**Homo sapiens Beta-4 tubulin (A4UCU2)**

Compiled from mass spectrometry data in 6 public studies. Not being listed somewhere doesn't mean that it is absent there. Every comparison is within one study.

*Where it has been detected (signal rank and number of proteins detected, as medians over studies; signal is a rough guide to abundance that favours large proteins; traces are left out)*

• H9 embryonic stem cells | rank 1200 of 4600 (1 study)
• TIG-3 cells | rank 1800 of 6700 (1 study)

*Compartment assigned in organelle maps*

• cytosol | HEK293 cells

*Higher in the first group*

• NASH vs healthy liver — liver biopsies from adults — 2.7x (n=4)

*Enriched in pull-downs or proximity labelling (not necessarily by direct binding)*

• TurboID-HMGB2 pull-down vs nuclear-localized TurboID control — streptavidin pull-downs of biotinylated proteins from human A375 melanoma cells expressing TurboID-HMGB2 vs streptavidin pull-downs of biotinylated proteins from human A375 melanoma cells expressing nuclear-localized TurboID — 2.1x (n=3)
• galectin-9 IP vs isotype IgG IP — anti-galectin-9 immunoprecipitates from human monocyte-derived dendritic cells vs anti-IgG isotype control immunoprecipitates from human monocyte-derived dendritic cells — quantified only in Gal9 IP (n=3)